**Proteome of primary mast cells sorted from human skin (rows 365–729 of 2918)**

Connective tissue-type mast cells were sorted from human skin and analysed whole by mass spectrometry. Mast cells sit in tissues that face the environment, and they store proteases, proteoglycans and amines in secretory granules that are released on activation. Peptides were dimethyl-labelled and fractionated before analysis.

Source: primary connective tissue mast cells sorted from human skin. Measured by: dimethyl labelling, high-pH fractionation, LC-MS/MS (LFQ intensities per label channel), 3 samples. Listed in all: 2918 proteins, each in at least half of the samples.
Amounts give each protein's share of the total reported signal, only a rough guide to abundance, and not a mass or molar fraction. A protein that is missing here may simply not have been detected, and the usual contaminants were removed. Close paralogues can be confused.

| gene | accession | share (%) | detected in |
| --- | --- | --- | --- |
| SELENBP1 | Q13228 | 0.036 | 3/3 |
| RNPEP | Q9H4A4 | 0.035 | 3/3 |
| LYN | P07948 | 0.035 | 3/3 |
| TSN | Q15631 | 0.035 | 3/3 |
| AHCY | P23526 | 0.035 | 3/3 |
| ATP5F1C | P36542 | 0.035 | 3/3 |
| H1-0 | P07305 | 0.035 | 3/3 |
| EEF1D | P29692 | 0.035 | 3/3 |
| SUMO2 | P61956 | 0.034 | 3/3 |
| SSB | P05455 | 0.034 | 3/3 |
| RPL18 | Q07020 | 0.034 | 3/3 |
| ATP5PD | O75947 | 0.034 | 3/3 |
| KPNB1 | Q14974 | 0.034 | 3/3 |
| DES | P17661 | 0.034 | 3/3 |
| IVD | P26440 | 0.034 | 3/3 |
| SYNGR2 | O43760 | 0.034 | 3/3 |
| RPA1 | P27694 | 0.033 | 3/3 |
| MYL12A/MYL12B | P19105 | 0.033 | 3/3 |
| PPP2R1A | P30153 | 0.033 | 3/3 |
| HNRNPA1/HNRNPA1L2/HNRNPA1L3 | P09651 | 0.033 | 3/3 |
| ACAT1 | P24752 | 0.033 | 3/3 |
| GPX4 | P36969 | 0.033 | 3/3 |
| NSF | P46459 | 0.033 | 3/3 |
| RAB14 | P61106 | 0.033 | 3/3 |
| RALA | P11233 | 0.033 | 3/3 |
| GNG2 | P59768 | 0.033 | 3/3 |
| DLD | P09622 | 0.032 | 3/3 |
| MAPK1 | P28482 | 0.032 | 3/3 |
| PACSIN2 | Q9UNF0 | 0.032 | 3/3 |
| RPL27A | P46776 | 0.032 | 3/3 |
| EEF1G | P26641 | 0.032 | 3/3 |
| NAGA | P17050 | 0.032 | 3/3 |
| DDOST | P39656 | 0.032 | 3/3 |
| PSMA3 | P25788 | 0.031 | 3/3 |
| ATIC | P31939 | 0.031 | 3/3 |
| CAPZA2 | P47755 | 0.031 | 3/3 |
| RNASET2 | O00584 | 0.031 | 3/3 |
| SMC1A | Q14683 | 0.031 | 3/3 |
| CPPED1 | Q9BRF8 | 0.03 | 3/3 |
| HNRNPA0 | Q13151 | 0.03 | 3/3 |
| RPL12 | P30050 | 0.03 | 3/3 |
| GSTP1 | P09211 | 0.03 | 3/3 |
| PSMA4 | P25789 | 0.03 | 3/3 |
| ACSL4 | O60488 | 0.03 | 3/3 |
| RAB5C | P51148 | 0.03 | 3/3 |
| RPL7A | P62424 | 0.03 | 3/3 |
| SND1 | Q7KZF4 | 0.03 | 3/3 |
| ATP5PF | P18859 | 0.03 | 3/3 |
| RPL13 | P26373 | 0.03 | 3/3 |
| PDHA1 | P08559 | 0.03 | 3/3 |
| PRPS1 | P60891 | 0.03 | 3/3 |
| AK2 | P54819 | 0.03 | 3/3 |
| TMT1A | Q9H8H3 | 0.03 | 3/3 |
| HSD17B12 | Q53GQ0 | 0.03 | 3/3 |
| LMAN1 | P49257 | 0.029 | 3/3 |
| SACM1L | Q9NTJ5 | 0.029 | 3/3 |
| STOML2 | Q9UJZ1 | 0.029 | 3/3 |
| GRN | P28799 | 0.029 | 3/3 |
| GSTM2 | P28161 | 0.029 | 3/3 |
| ATP5F1D | P30049 | 0.029 | 3/3 |
| HNRNPA3 | P51991 | 0.029 | 3/3 |
| MSRA | Q9UJ68 | 0.029 | 3/3 |
| IGHE | P01854 | 0.029 | 3/3 |
| COX5B | P10606 | 0.029 | 3/3 |
| PSMA7 | O14818 | 0.028 | 3/3 |
| CHCHD3 | Q9NX63 | 0.028 | 3/3 |
| GATD3 | P0DPI2 | 0.028 | 3/3 |
| NAGK | Q9UJ70 | 0.028 | 3/3 |
| RPS12 | P25398 | 0.028 | 3/3 |
| OPA1 | O60313 | 0.028 | 3/3 |
| ENO2 | P09104 | 0.028 | 3/3 |
| APRT | P07741 | 0.028 | 3/3 |
| RAB37 | Q96AX2 | 0.028 | 3/3 |
| ARF6 | P62330 | 0.027 | 3/3 |
| MAN2B1 | O00754 | 0.027 | 3/3 |
| RAB2A | P61019 | 0.027 | 3/3 |
| REEP5 | Q00765 | 0.027 | 3/3 |
| SYTL3 | Q4VX76 | 0.027 | 3/3 |
| DCTN1 | Q14203 | 0.027 | 3/3 |
| IARS2 | Q9NSE4 | 0.027 | 3/3 |
| PPP3CA | Q08209 | 0.027 | 3/3 |
| YWHAH | Q04917 | 0.027 | 3/3 |
| HSPA4 | P34932 | 0.027 | 3/3 |
| G6PD | P11413 | 0.027 | 3/3 |
| ALOX5AP | P20292 | 0.026 | 3/3 |
| TXNRD1 | Q16881 | 0.026 | 3/3 |
| FCER1G | P30273 | 0.026 | 3/3 |
| COX4I1 | P13073 | 0.026 | 3/3 |
| TPR | P12270 | 0.026 | 3/3 |
| PPA2 | Q9H2U2 | 0.026 | 3/3 |
| AIFM1 | O95831 | 0.026 | 3/3 |
| PML | P29590 | 0.026 | 3/3 |
| GLO1 | Q04760 | 0.026 | 3/3 |
| IGHG1 | P01857 | 0.026 | 3/3 |
| EIF5A/EIF5AL1/EIF5A2 | P63241 | 0.026 | 3/3 |
| SH3BGRL | O75368 | 0.025 | 3/3 |
| SUCLA2 | Q9P2R7 | 0.025 | 3/3 |
| RPL10A | P62906 | 0.025 | 3/3 |
| IDH3A | P50213 | 0.025 | 3/3 |
| TRIM28 | Q13263 | 0.025 | 3/3 |
| PSMA6 | P60900 | 0.025 | 3/3 |
| ELMO1 | Q92556 | 0.025 | 3/3 |
| AP1B1 | Q10567 | 0.025 | 3/3 |
| ARPC5 | O15511 | 0.025 | 3/3 |
| HBA1 | P69905 | 0.024 | 3/3 |
| HDAC1 | Q13547 | 0.024 | 3/3 |
| UGP2 | Q16851 | 0.024 | 3/3 |
| CORO1C | Q9ULV4 | 0.024 | 3/3 |
| DPP7 | Q9UHL4 | 0.024 | 3/3 |
| RPS13 | P62277 | 0.024 | 3/3 |
| ATP6V1A | P38606 | 0.024 | 3/3 |
| STOM | P27105 | 0.024 | 3/3 |
| ALDH4A1 | P30038 | 0.024 | 3/3 |
| SLC25A11 | Q02978 | 0.024 | 3/3 |
| GMFG | O60234 | 0.024 | 3/3 |
| TMEM43 | Q9BTV4 | 0.024 | 3/3 |
| AHNAK2 | Q8IVF2 | 0.024 | 3/3 |
| LMAN2 | Q12907 | 0.024 | 3/3 |
| DHRS7 | Q9Y394 | 0.024 | 3/3 |
| ARHGAP25 | P42331 | 0.024 | 3/3 |
| LASP1 | Q14847 | 0.024 | 3/3 |
| DCTN2 | Q13561 | 0.024 | 3/3 |
| PRKAR2A | P13861 | 0.024 | 3/3 |
| CTSZ | Q9UBR2 | 0.023 | 3/3 |
| ANPEP | P15144 | 0.023 | 3/3 |
| NTM | Q9P121 | 0.023 | 3/3 |
| SOD2 | P04179 | 0.023 | 3/3 |
| GSTM3 | P21266 | 0.023 | 3/3 |
| UBA2 | Q9UBT2 | 0.023 | 3/3 |
| SRI | P30626 | 0.023 | 3/3 |
| RPL6 | Q02878 | 0.023 | 3/3 |
| VAMP8 | Q9BV40 | 0.023 | 3/3 |
| H1-5 | P16401 | 0.023 | 3/3 |
| RRBP1 | Q9P2E9 | 0.023 | 3/3 |
| CAPN2 | P17655 | 0.023 | 3/3 |
| RPS8 | P62241 | 0.023 | 3/3 |
| FHL1 | Q13642 | 0.023 | 3/3 |
| GLB1 | P16278 | 0.023 | 3/3 |
| CKAP4 | Q07065 | 0.023 | 3/3 |
| IMPA1 | P29218 | 0.022 | 3/3 |
| PRPF40A | O75400 | 0.022 | 3/3 |
| PA2G4 | Q9UQ80 | 0.022 | 3/3 |
| STING1 | Q86WV6 | 0.022 | 3/3 |
| RAB44 | Q7Z6P3 | 0.022 | 3/3 |
| DCXR | Q7Z4W1 | 0.022 | 3/3 |
| EML2 | O95834 | 0.022 | 3/3 |
| ATP5MG | O75964 | 0.022 | 3/3 |
| RAB10 | P61026 | 0.022 | 3/3 |
| VAC14 | Q08AM6 | 0.022 | 3/3 |
| PCMT1 | P22061 | 0.022 | 3/3 |
| FSCN1 | Q16658 | 0.022 | 3/3 |
| FECH | P22830 | 0.022 | 3/3 |
| YARS1 | P54577 | 0.022 | 3/3 |
| PRPF8 | Q6P2Q9 | 0.022 | 3/3 |
| SRSF3 | P84103 | 0.021 | 3/3 |
| RPS25 | P62851 | 0.021 | 3/3 |
| RPS5 | P46782 | 0.021 | 3/3 |
| TMED9 | Q9BVK6 | 0.021 | 3/3 |
| MACF1 | Q9UPN3 | 0.021 | 3/3 |
| TF | P02787 | 0.021 | 3/3 |
| ASCC3 | Q8N3C0 | 0.021 | 2/3 |
| RBMX | P38159 | 0.021 | 3/3 |
| FTL | P02792 | 0.021 | 3/3 |
| CD82 | P27701 | 0.021 | 3/3 |
| ARL6IP5 | O75915 | 0.021 | 3/3 |
| APEH | P13798 | 0.021 | 3/3 |
| HNRNPR | O43390 | 0.021 | 3/3 |
| COPG1 | Q9Y678 | 0.021 | 3/3 |
| ARSA | P15289 | 0.021 | 3/3 |
| COPB2 | P35606 | 0.021 | 3/3 |
| COPB1 | P53618 | 0.021 | 3/3 |
| HADH | Q16836 | 0.021 | 3/3 |
| RPL4 | P36578 | 0.021 | 3/3 |
| RPL5 | P46777 | 0.021 | 3/3 |
| C1QBP | Q07021 | 0.021 | 3/3 |
| SF3B3 | Q15393 | 0.021 | 3/3 |
| RPS20 | P60866 | 0.021 | 3/3 |
| STT3A | P46977 | 0.02 | 3/3 |
| CYFIP1 | Q7L576 | 0.02 | 3/3 |
| PTER | Q96BW5 | 0.02 | 3/3 |
| SUCLG1 | P53597 | 0.02 | 3/3 |
| PSMA5 | P28066 | 0.02 | 3/3 |
| SRSF1 | Q07955 | 0.02 | 3/3 |
| HDGF | P51858 | 0.02 | 3/3 |
| NIPSNAP3A | Q9UFN0 | 0.02 | 3/3 |
| PTGES3 | Q15185 | 0.02 | 3/3 |
| GRHPR | Q9UBQ7 | 0.02 | 3/3 |
| ECHS1 | P30084 | 0.02 | 3/3 |
| RAB8A | P61006 | 0.02 | 3/3 |
| MYO1G | B0I1T2 | 0.02 | 3/3 |
| FLOT1 | O75955 | 0.02 | 3/3 |
| SARS1 | P49591 | 0.02 | 3/3 |
| VAPA | Q9P0L0 | 0.019 | 3/3 |
| FKBP1A | P62942 | 0.019 | 3/3 |
| XPO1 | O14980 | 0.019 | 3/3 |
| USO1 | O60763 | 0.019 | 3/3 |
| RTCB | Q9Y3I0 | 0.019 | 3/3 |
| PAFAH1B3 | Q15102 | 0.019 | 3/3 |
| CBR1 | P16152 | 0.019 | 3/3 |
| SDHB | P21912 | 0.019 | 3/3 |
| USP5 | P45974 | 0.019 | 3/3 |
| COX5A | P20674 | 0.019 | 3/3 |
| SNRNP200 | O75643 | 0.019 | 3/3 |
| FAH | P16930 | 0.019 | 3/3 |
| GNPDA1 | P46926 | 0.019 | 3/3 |
| PCBP2 | Q15366 | 0.019 | 3/3 |
| CORO1B | Q9BR76 | 0.019 | 3/3 |
| SEC31A | O94979 | 0.019 | 3/3 |
| RALY | Q9UKM9 | 0.019 | 3/3 |
| KIF5B | P33176 | 0.018 | 3/3 |
| CTSA | P10619 | 0.018 | 3/3 |
| HNRNPF | P52597 | 0.018 | 3/3 |
| EFTUD2 | Q15029 | 0.018 | 3/3 |
| SUCLG2 | Q96I99 | 0.018 | 3/3 |
| RCC2 | Q9P258 | 0.018 | 3/3 |
| H1-10 | Q92522 | 0.018 | 3/3 |
| PSMC2 | P35998 | 0.018 | 3/3 |
| SUB1 | P53999 | 0.018 | 3/3 |
| AP2A1 | O95782 | 0.018 | 3/3 |
| SRSF7 | Q16629 | 0.018 | 3/3 |
| FH | P07954 | 0.018 | 3/3 |
| PYGL | P06737 | 0.018 | 3/3 |
| VPS26A | O75436 | 0.018 | 3/3 |
| SNRPD2 | P62316 | 0.018 | 3/3 |
| ESYT2 | A0FGR8 | 0.018 | 3/3 |
| MAT2A | P31153 | 0.018 | 3/3 |
| ARCN1 | P48444 | 0.018 | 3/3 |
| UQCRFS1/UQCRFS1P1 | P47985 | 0.018 | 3/3 |
| PAFAH1B1 | P43034 | 0.018 | 3/3 |
| LAP3 | P28838 | 0.018 | 3/3 |
| GGH | Q92820 | 0.018 | 3/3 |
| B2M | P61769 | 0.018 | 3/3 |
| EIF4A3 | P38919 | 0.018 | 3/3 |
| ERLIN2 | O94905 | 0.018 | 3/3 |
| MATR3 | P43243 | 0.018 | 3/3 |
| RPL31 | P62899 | 0.018 | 3/3 |
| DNM2 | P50570 | 0.018 | 3/3 |
| H6PD | O95479 | 0.018 | 3/3 |
| TICAM2/TMED7 | Q86XR7 | 0.018 | 3/3 |
| CNDP2 | Q96KP4 | 0.018 | 3/3 |
| SEC22B | O75396 | 0.018 | 3/3 |
| GNAI1 | P63096 | 0.018 | 3/3 |
| EHD4 | Q9H223 | 0.017 | 3/3 |
| SEC61A1/SEC61A2 | P61619 | 0.017 | 3/3 |
| RPS11 | P62280 | 0.017 | 3/3 |
| HNRNPH3 | P31942 | 0.017 | 3/3 |
| TXNL1 | O43396 | 0.017 | 3/3 |
| NME2P1 | O60361 | 0.017 | 3/3 |
| ALDH6A1 | Q02252 | 0.017 | 3/3 |
| DOCK11 | Q5JSL3 | 0.017 | 3/3 |
| PTBP1 | P26599 | 0.017 | 3/3 |
| UGGT1 | Q9NYU2 | 0.017 | 3/3 |
| PRKACB | P22694 | 0.017 | 3/3 |
| GNAI3 | P08754 | 0.017 | 3/3 |
| VAMP3 | Q15836 | 0.017 | 3/3 |
| PDHB | P11177 | 0.017 | 3/3 |
| MVP | Q14764 | 0.017 | 3/3 |
| PLCG2 | P16885 | 0.017 | 3/3 |
| KTN1 | Q86UP2 | 0.017 | 3/3 |
| ILF2 | Q12905 | 0.017 | 3/3 |
| MYO1D | O94832 | 0.017 | 3/3 |
| CDO1 | Q16878 | 0.017 | 3/3 |
| RPL11 | P62913 | 0.017 | 3/3 |
| PRKCB | P05771 | 0.017 | 3/3 |
| GLIPR2 | Q9H4G4 | 0.017 | 3/3 |
| TMX1 | Q9H3N1 | 0.017 | 3/3 |
| RPS26/RPS26P11 | P62854 | 0.017 | 3/3 |
| PSMB1 | P20618 | 0.016 | 3/3 |
| PSME2 | Q9UL46 | 0.016 | 3/3 |
| SLC25A1 | P53007 | 0.016 | 3/3 |
| VAV1 | P15498 | 0.016 | 3/3 |
| ACOT9 | Q9Y305 | 0.016 | 3/3 |
| PLIN3 | O60664 | 0.016 | 3/3 |
| GNG5 | P63218 | 0.016 | 3/3 |
| RPL22 | P35268 | 0.016 | 3/3 |
| HINT1 | P49773 | 0.016 | 3/3 |
| FLOT2 | Q14254 | 0.016 | 3/3 |
| SLC25A20 | O43772 | 0.016 | 3/3 |
| STX7 | O15400 | 0.016 | 3/3 |
| RPL10L | Q96L21 | 0.016 | 3/3 |
| PSMD2 | Q13200 | 0.016 | 3/3 |
| CLTA | P09496 | 0.016 | 3/3 |
| RPS16 | P62249 | 0.016 | 3/3 |
| CORO7 | P57737 | 0.016 | 3/3 |
| ERAP1 | Q9NZ08 | 0.016 | 3/3 |
| ECI1 | P42126 | 0.016 | 3/3 |
| RPL3 | P39023 | 0.016 | 3/3 |
| HSD17B11 | Q8NBQ5 | 0.016 | 3/3 |
| ACTG1 | I3L4N8 | 0.016 | 3/3 |
| GRB2 | P62993 | 0.016 | 3/3 |
| AARS1 | P49588 | 0.016 | 3/3 |
| LNPEP | Q9UIQ6 | 0.016 | 3/3 |
| TYMP | P19971 | 0.015 | 3/3 |
| MTAP | Q13126 | 0.015 | 3/3 |
| IFI16 | Q16666 | 0.015 | 3/3 |
| RUVBL2 | Q9Y230 | 0.015 | 3/3 |
| LRRFIP1 | Q32MZ4 | 0.015 | 3/3 |
| TRIM25 | Q14258 | 0.015 | 3/3 |
| FDXR | P22570 | 0.015 | 3/3 |
| CD47 | Q08722 | 0.015 | 3/3 |
| ARPC3 | O15145 | 0.015 | 3/3 |
| LAMTOR1 | Q6IAA8 | 0.015 | 3/3 |
| EPRS1 | P07814 | 0.015 | 3/3 |
| TMOD3 | Q9NYL9 | 0.015 | 3/3 |
| GSS | P48637 | 0.015 | 3/3 |
| ABHD14B | Q96IU4 | 0.015 | 3/3 |
| STMN1 | P16949 | 0.015 | 3/3 |
| NOP56 | O00567 | 0.015 | 3/3 |
| ATP6V1B2 | P21281 | 0.015 | 3/3 |
| PSMB4 | P28070 | 0.015 | 3/3 |
| VPS29 | Q9UBQ0 | 0.015 | 3/3 |
| PI4K2A | Q9BTU6 | 0.015 | 3/3 |
| NDUFS1 | P28331 | 0.015 | 3/3 |
| RAD50 | Q92878 | 0.015 | 3/3 |
| MTCH2 | Q9Y6C9 | 0.015 | 3/3 |
| MTPN | P58546 | 0.015 | 3/3 |
| ABHD10 | Q9NUJ1 | 0.015 | 3/3 |
| STXBP5 | Q5T5C0 | 0.015 | 3/3 |
| SAR1A | Q9NR31 | 0.015 | 3/3 |
| CDC42 | P60953 | 0.015 | 3/3 |
| PSMA1 | P25786 | 0.015 | 3/3 |
| GLRX | P35754 | 0.015 | 3/3 |
| LYPLA1 | O75608 | 0.015 | 3/3 |
| ERP44 | Q9BS26 | 0.015 | 3/3 |
| RPL30 | P62888 | 0.015 | 3/3 |
| TMPO | P42166 | 0.015 | 3/3 |
| UBE2I | P63279 | 0.015 | 3/3 |
| EWSR1 | Q01844 | 0.015 | 3/3 |
| HLA-A | P04439 | 0.015 | 3/3 |
| DHX15 | O43143 | 0.015 | 3/3 |
| RUVBL1 | Q9Y265 | 0.015 | 3/3 |
| SLC25A12 | O75746 | 0.015 | 3/3 |
| HMGB2 | P26583 | 0.015 | 3/3 |
| RALB | P11234 | 0.015 | 3/3 |
| RANBP1 | P43487 | 0.014 | 3/3 |
| PRPF19 | Q9UMS4 | 0.014 | 3/3 |
| FKBP2 | P26885 | 0.014 | 3/3 |
| ALDH16A1 | Q8IZ83 | 0.014 | 3/3 |
| OTUB1 | Q96FW1 | 0.014 | 3/3 |
| WDFY1 | Q8IWB7 | 0.014 | 3/3 |
| PYGB | P11216 | 0.014 | 3/3 |
| NDRG2 | Q9UN36 | 0.014 | 3/3 |
| PYCARD | Q9ULZ3 | 0.014 | 3/3 |
| SRRT | Q9BXP5 | 0.014 | 3/3 |
| RPL28 | P46779 | 0.014 | 3/3 |
| PPP3R1 | P63098 | 0.014 | 3/3 |
| RHEX | Q6ZWK4 | 0.014 | 3/3 |
| RPL13A | P40429 | 0.014 | 3/3 |
| ARHGAP18 | Q8N392 | 0.014 | 3/3 |
| CYB5R1 | Q9UHQ9 | 0.014 | 3/3 |
| PABPC1/PABPC3 | P11940 | 0.014 | 3/3 |
| HYOU1 | Q9Y4L1 | 0.014 | 3/3 |
| SNX2 | O60749 | 0.014 | 3/3 |
| EZR | P15311 | 0.014 | 3/3 |
| TMEM109 | Q9BVC6 | 0.014 | 3/3 |
| DOCK10 | Q96BY6 | 0.014 | 3/3 |
| ERH | P84090 | 0.014 | 3/3 |
| GALC | P54803 | 0.014 | 3/3 |
| SF3B1 | O75533 | 0.014 | 3/3 |
| IGLC3/IGLC2/IGLC1/… | P0DOY3 | 0.014 | 3/3 |
| DLAT | P10515 | 0.014 | 3/3 |
| TFG | Q92734 | 0.013 | 3/3 |
| SNU13 | P55769 | 0.013 | 3/3 |
| GMPR | P36959 | 0.013 | 3/3 |
| RPL23 | P62829 | 0.013 | 3/3 |